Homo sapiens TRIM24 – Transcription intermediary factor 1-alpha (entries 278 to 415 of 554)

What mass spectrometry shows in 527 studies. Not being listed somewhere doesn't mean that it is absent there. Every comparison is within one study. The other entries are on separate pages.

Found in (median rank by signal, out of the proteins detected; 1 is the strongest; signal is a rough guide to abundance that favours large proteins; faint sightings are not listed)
* HUVEC; rank 4700 of 8500 (3 studies, 4000 to 5600)
* QBI-293 cells; rank 4200 of 7000 (1 study)
* HUVEC-CS cells; rank 3900 of 5900 (1 study)
* colon organoids; rank 4400 of 7500 (1 study)
* SK-MEL-147 cells; rank 4600 of 8000 (1 study)
* MCF10A cells; rank 4300 of 6800 (4 studies, 2500 to 6400)
* lung endothelial cells; rank 4800 of 8500 (1 study)
* MelJuSo cells; rank 4200 of 6700 (1 study)
* iPSC-derived astrocytes (Homo sapiens with JC polyomavirus); rank 4600 of 7600 (1 study)
* ovarian tumor; rank 4700 of 8100 (2 studies, 3800 to 5700)
* LS174T cells; rank 4100 of 6000 (1 study)
* HFFF-TERT fibroblasts; rank 4400 of 6900 (2 studies, 4000 to 4800)
* MEG-01 cells; rank 4500 of 7300 (2 studies, 4300 to 4700)
* liver endothelial cells; rank 4900 of 8400 (1 study)
* U-87 MG cells; rank 4700 of 7900 (2 studies, 4600 to 4900)
* hTERT RPE-1 cells; rank 4700 of 7800 (2 studies, 3900 to 5500)
* leukemic stem/progenitor cells; rank 4700 of 7800 (1 study)
* GAMG cells; rank 4500 of 7000 (2 studies)
* RCC4 cells; rank 4300 of 6300 (1 study)
* germinal vesicle oocytes; rank 4200 of 6000 (1 study)
* WM239A cells; rank 4600 of 7200 (1 study)
* HMy2.C1R cells; rank 4800 of 7700 (1 study)
* blood outgrowth endothelial cells; rank 5000 of 8300 (1 study)
* bone marrow mesenchymal stem cells; rank 4600 of 7100 (1 study)
* HaCaT cells; rank 5000 of 8400 (3 studies, 2400 to 6100)
* Ewing sarcoma cells; rank 4700 of 7300 (1 study)
* NCI-H2030 cells; rank 4900 of 7900 (1 study)
* fibroblasts (Homo sapiens with human cytomegalovirus); rank 4500 of 6600 (1 study)
* N/TERT-1 keratinocytes; rank 4600 of 6900 (1 study)
* pancreatic neuroendocrine neoplasm; rank 4700 of 7000 (1 study)
* mesenchymal stem cells; rank 4700 of 6900 (2 studies, 4400 to 5000)
* LS1034 cells; rank 5000 of 7900 (1 study)
* SNU-C5 cells; rank 5100 of 8000 (1 study)
* H441 cells; rank 5000 of 7700 (2 studies)
* iPSC-derived macrophages; rank 5500 of 9100 (1 study)
* BLM cells; rank 5100 of 7700 (1 study)
* aortic endothelial cells; rank 5400 of 8600 (1 study)
* SNU-C5 cells (Homo sapiens with Escherichia coli); rank 5500 of 9100 (1 study)
* SW1990 cells; rank 4900 of 7000 (1 study)
* brain endothelial cells; rank 5500 of 8500 (1 study)
* LPS141 cells; rank 5500 of 8200 (1 study)
* kidney tubular epithelial cells; rank 5800 of 9200 (1 study)
* colorectal tumor; rank 6200 of 10000 (1 study)
* endothelial colony forming cells; rank 5800 of 8300 (1 study)

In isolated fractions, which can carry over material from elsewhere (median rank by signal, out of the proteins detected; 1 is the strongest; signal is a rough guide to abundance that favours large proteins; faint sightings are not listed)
* HEK293 cells, chromatin; rank 630 of 4500 (1 study)
* RPE1 cells, chromatin; rank 1100 of 4600 (1 study)
* Huh7 cells, nucleus; rank 1000 of 4200 (1 study)
* HEK293F cells, nucleus; rank 1200 of 5100 (1 study)
* fibroblasts, nucleus (Homo sapiens with Murine respirovirus); rank 1600 of 6600 (1 study)
* fibroblasts, nucleus; rank 1700 of 6600 (1 study)

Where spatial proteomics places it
* nucleus; U2OS cells, NCI-H1568 cells, NCI-H1975 cells, NCI-H2009 cells, Flp-In 293 cells, HEK293 cells, iNeurons, CFBE41o- cells
* nucleosol; HCC827 cells, MCF7 cells, NCI-H322 cells

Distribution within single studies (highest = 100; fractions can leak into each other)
* liver cancer cell lines 100, autonomic ganglia cancer cell lines 91, biliary tract cancer cell lines 82, endometrium cancer cell lines 80, down to pleura cancer cell lines 33
* HCC1187 cells 100, MCF7 cells 68, LCC2 cells 48, SK-BR-3 cells 45, down to HCC1937 cells 34
* MCF7 cells 100, HCC1143 cells 89, CAL-51 cells 76, BT-20 cells 66, down to SUM149PT cells 39
* induced pluripotent stem cells 100, embryoid bodies 75, foreskin fibroblasts 20
* induced pluripotent stem cells 100, RKO cells 44, HT-29 cells 26
* embryonic stem cells 100, embryoid bodies 71, foreskin fibroblasts 34
* embryonic stem cells 100, embryoid bodies 73, foreskin fibroblasts 32
* UT-7 cells 100, Kasumi-1 cells 100, ME-1 cells 96, ML-2 cells 92, down to SD-1 cells 30
* embryonic stem cells 100, 2102Ep cells 34
* induced pluripotent stem cells 100, HUVEC 8, iPSC-derived endothelial cells 6
* HEK293T cells 100, HCT116 cells 52, RPE1 cells 41, U2OS cells 37
* HepG2 cells 100, Huh7 cells 94, HuH-1 cells 81, Hep3B cells 73, down to HLE cells 15
* MCF7 cells 100, NCI-H1975 cells 74, SK-MEL-2 cells 59, K562 cells 53, down to A431 cells 19
* HepG2 cells 100, Huh7 cells 94, HuH-1 cells 82, Hep3B cells 73, down to HLE cells 15
* fractions of neural stem cells: nucleus 100, whole 49, cytosol 18
* MOLM-16 cells 100, K562 cells 81, NOMO-1 cells 36

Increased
* human 22Rv1 prostate cancer cells vs human RWPE-1 benign prostate epithelial cells; 22Rv1 prostate cancer cells vs benign RWPE-1 cells, both in MEM: 3-fold (n=3)
* primary human brain astrocytes cultured from healthy cortical tissue; HIV-1 and SARS-CoV-2 co-infection vs mock: 1.4-fold (n=3)
* primary B cells isolated from human peripheral blood and cultured; EBV infection (4 days) vs uninfected: 1.3-fold (n=3)
* primary B cells isolated from human peripheral blood and cultured; EBV infection (7 days) vs uninfected: 1.3-fold (n=3)
* laser-microdissected epithelial cells from human fallopian tube lesions and high-grade serous carcinoma; invasive carcinoma vs FOXJ1-negative epithelium: 1.5-fold (n=6)
* human HEK293T cells; MLN4924 (2 µM, 24 h) vs DMSO: 2-fold (n=3)
* human HEK293T cells; MLN4924 vs DMSO in complete medium: 1.6-fold (n=4)
* human HFF-1 foreskin fibroblasts; HCMV infection (48 h) vs mock, in wild-type cells: 1.8-fold (n=4)
* human HFF-1 foreskin fibroblasts; HCMV infection (72 h) vs mock, in wild-type cells: 1.7-fold (n=4)
* human induced pluripotent stem cells 201B7 vs human dermal fibroblasts HDF1388 in culture; iPSC 201B7 vs parental dermal fibroblasts: 11-fold (n=3)
* human jejunal enteroids derived from adult stem cells; apical-out suspension culture vs Matrigel culture, both in differentiation medium for 6 days: 13-fold (n=4)
* human K029A melanoma cells; chronic BRAF-inhibitor resistant vs parental, both DMSO-treated: 1.6-fold (n=3)
* liver tissue from patients with hepatocellular carcinoma; hepatocellular carcinoma tumor vs adjacent non-tumor tissue: 5.1-fold (n=124)
* human LNCaP prostate cancer cells vs human RWPE-1 benign prostate epithelial cells; LNCaP prostate cancer cells vs benign RWPE-1 cells, both in MEM: 2.2-fold (n=3)
* early-stage non-small cell lung cancer tumours; large cell neuroendocrine carcinoma vs adenocarcinoma: 1.6-fold (n=10)
* human MCF7 breast cancer cells; long-term estrogen-deprived (LTED) vs parental, both serum-starved and unstimulated: 1.6-fold (n=3)
* human NCI-H510 small cell lung cancer cells with doxycycline-inducible ONECUT2; ONECUT2 induction with doxycycline vs uninduced: 1.6-fold (n=4)
* human PC3 prostate cancer cells vs human RWPE-1 benign prostate epithelial cells; PC3 prostate cancer cells vs benign RWPE-1 cells, both in MEM: 1.7-fold (n=3)
* human SKOV3-IP1 ovarian cancer cells; 500 nM decitabine vs untreated: 1.8-fold (n=3)
* human SW620 colorectal adenocarcinoma cells; Pladienolide B (1.5 nM, 48 h) vs untreated: 1.4-fold (n=3)

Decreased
* human 22Rv1 prostate cancer cells; PeS-9 (4 µM, 48 h) vs DMSO vehicle: 1.7-fold (n=3)
* human A549-ACE2 cells; tubercidin vs DMSO, SARS-CoV infected: 1.5-fold (n=4)
* human A549-ACE2 cells; tubercidin vs DMSO, SARS-CoV-2 infected: 1.5-fold (n=4)
* cultured human brain endothelial cells; interferon gamma vs untreated: 1.5-fold (n=3)
* human cerebral organoids derived from stem cells; day 43 vs day 0 of differentiation: 1.4-fold (n=4)
* human cerebral organoids derived from stem cells; day 70 vs day 0 of differentiation: 1.6-fold (n=4)
* human cerebral organoids derived from stem cells; day 120 vs day 0 of differentiation: 1.7-fold (n=4)
* differentiated epithelial cells of human colon organoids grown in vitro vs stem cells of human colon organoids grown in vitro; differentiated cells vs stem cells: 1.6-fold (n=3)
* 10-week cortical organoids differentiated from human induced pluripotent stem cells vs human induced pluripotent stem cells (UCLiOO017-A-1 line); cortical organoids (IDMA medium) vs undifferentiated iPSCs: 4.3-fold (n=3)
* 10-week cortical organoids differentiated from human induced pluripotent stem cells vs human induced pluripotent stem cells (UCLiOO017-A-1 line); cortical organoids (BrainPhys medium) vs undifferentiated iPSCs: 11-fold (n=3)
* embryoid bodies differentiated from human hi12 iPSCs vs human hi12 induced pluripotent stem cells; embryoid bodies vs iPSCs: 1.4-fold (n=3)
* embryoid bodies differentiated from human H9 embryonic stem cells vs human H9 embryonic stem cells; embryoid body differentiation vs undifferentiated stem cells: 1.4-fold (n=3)
* embryoid bodies differentiated from human HS980 embryonic stem cells vs human HS980 embryonic stem cells; embryoid body differentiation vs undifferentiated stem cells: 1.4-fold (n=3)
* human HEK293 cells; BI03058451 (1 µM, 24 h) vs DMSO: 1.4-fold (n=3)
* human HEK293 cells; cycloheximide (100 µg/ml, 24 h) vs DMSO: 1.3-fold (n=3)
* human HEK293 cells; CC-885 (1 µM, 24 h) vs DMSO: 1.4-fold (n=3)
* human HEK293 cells; SDHA knockout vs control: 1.6-fold (n=3)
* human HEK293 wild-type cells; hypoxia (1% O2, 1 week) vs normoxia (21% O2): 2-fold (n=3)
* CD34-positive hematopoietic stem cells from mobilized peripheral blood of healthy donors, expanded in vitro; 14 days on 2D polystyrene vs day 0: 1.7-fold (n=4)
* human induced pluripotent stem cells undergoing hepatogenic differentiation; day 12 of hepatogenic differentiation vs day 0 undifferentiated: 2.5-fold (n=4)
* hepatic progenitor cells (day 9 of differentiation) derived from human embryonic stem cells; HNF4A DNA-binding domain deletion vs wild type, at day 9: 2.4-fold (n=4)
* hepatic progenitor cells (day 9 of differentiation) derived from human embryonic stem cells; HNF4A SUMO consensus motif mutant (K365R, D367A) vs wild type, at day 9: 3.5-fold (n=4)
* human HT29 colorectal cancer cells; PHD2 and GSTP1 double knockout vs control: 1.6-fold (n=3)
* human Huh7.5 hepatoma cells transduced with lentivirus; dengue virus 2 infection vs mock, in empty-vector control cells: 2.8-fold (n=5)
* NP-40-insoluble fraction of human IMR90 lung fibroblasts; replicative senescent vs proliferative: 1.6-fold (n=4)
* NP-40-insoluble fraction of human IMR90 lung fibroblasts; replicative senescent vs proliferative, both ATP-supplemented: 1.6-fold (n=4)
* proliferative early-passage human IMR90 lung fibroblasts; Inflachromene (5 days) vs untreated: 1.9-fold (n=3)
* induced hepatocytes differentiated from human iPSCs in culture vs human induced pluripotent stem cells; induced hepatocytes vs iPSCs, both control: 3.9-fold (n=5)
* human hiPSC-derived Ngn2-induced neurons vs human hiPSCs; Ngn2-induced neurons (18 days) vs hiPSCs: 2.4-fold (n=2)
* H9 human embryonic stem cells differentiating into induced neurons by NGN2 induction; day 1 vs day 0 of neuronal differentiation: 1.9-fold (n=2)
* H9 human embryonic stem cells differentiating into induced neurons by NGN2 induction; day 2 vs day 0 of neuronal differentiation: 2.5-fold (n=2)
* H9 human embryonic stem cells differentiating into induced neurons by NGN2 induction; day 4 vs day 0 of neuronal differentiation: 2.5-fold (n=2)
* H9 human embryonic stem cells differentiating into induced neurons by NGN2 induction; day 6 vs day 0 of neuronal differentiation: 2.5-fold (n=2); this study has 3 more such comparisons
* human iPSC-derived NGN2-induced glial-free excitatory neurons (igNeurons) differentiated from iPSCs; 9 days of differentiation vs undifferentiated iPSCs: 2.8-fold (n=3)
* human iPSC-derived NGN2-induced glial-free excitatory neurons (igNeurons) differentiated from iPSCs; day 21 vs day 15 of differentiation: 1.8-fold (n=3)
* human iPSC-derived NGN2-induced glial-free excitatory neurons (igNeurons) differentiated from iPSCs; day 40 neurons vs undifferentiated iPSCs: 9.7-fold (n=3)
* human iPSC-derived cells carrying doxycycline-inducible NGN2, cultured feeder-free; day 7 of neuronal induction vs undifferentiated iPSCs: 2.3-fold (n=3)
* human iPSC-derived cells carrying doxycycline-inducible NGN2, cultured feeder-free; day 14 of neuronal induction vs undifferentiated iPSCs: 2.2-fold (n=3)
* laser-microdissected inner epidermis (excluding stratum corneum) of human skin biopsies; lesional psoriasis skin vs healthy control skin: 1.8-fold (n=8)
* human iPSC-derived cardiomyocytes; day 60 vs day 5 of maturation, cTnC D65A mutant: 3.1-fold (n=3)
* human iPSC-derived endothelial cells vs human induced pluripotent stem cells; iPSC-derived endothelial cells (day 21) vs undifferentiated iPSCs: 13-fold (n=3)
* human induced pluripotent stem cells differentiated into keratinocytes in culture; day 17 of differentiation vs day 0: 2.7-fold (n=5)
* human induced pluripotent stem cells differentiated into keratinocytes in culture; passage 0 vs day 17 of differentiation: 1.6-fold (n=5)
* human KOLF2.1J iPSCs differentiated into neurons in culture; day 10 of neuronal differentiation vs undifferentiated iPSCs: 1.8-fold (n=5)
* human KOLF2.1J iPSCs differentiated into neurons in culture; day 14 of neuronal differentiation vs undifferentiated iPSCs: 2.3-fold (n=5)
* human KOLF2.1J iPSCs differentiated into neurons in culture; day 21 of neuronal differentiation vs undifferentiated iPSCs: 2.8-fold (n=5)
* human KOLF2.1J iPSCs differentiated into neurons in culture; day 28 of neuronal differentiation vs undifferentiated iPSCs: 2.6-fold (n=5)
* human NGN3-inducible iPSC-derived neurons (NGN3m line) differentiated in culture; day 1 vs day 0 of doxycycline-induced NGN3 differentiation: 2.1-fold (n=3)
* human NGN3-inducible iPSC-derived neurons (NGN3m line) differentiated in culture; day 3 vs day 0 of doxycycline-induced NGN3 differentiation: 2.4-fold (n=3)
* human NGN3-inducible iPSC-derived neurons (NGN3m line) differentiated in culture; day 5 vs day 0 of doxycycline-induced NGN3 differentiation: 2.5-fold (n=3)